Glycine max LOC100816213 Serine hydroxymethyltransferase [A0A0R4J2Q8]

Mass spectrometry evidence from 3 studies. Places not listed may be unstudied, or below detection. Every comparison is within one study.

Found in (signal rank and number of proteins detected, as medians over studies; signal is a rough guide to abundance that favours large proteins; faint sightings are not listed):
- radicle  #490 of 3100 (1 study)
- root  #1700 of 5500 (1 study)

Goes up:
- Tetranychus urticae infestation (21 days) vs not infested, in leaves of soybean plants (Glycine max): quantified only in infested 21 days (n=3)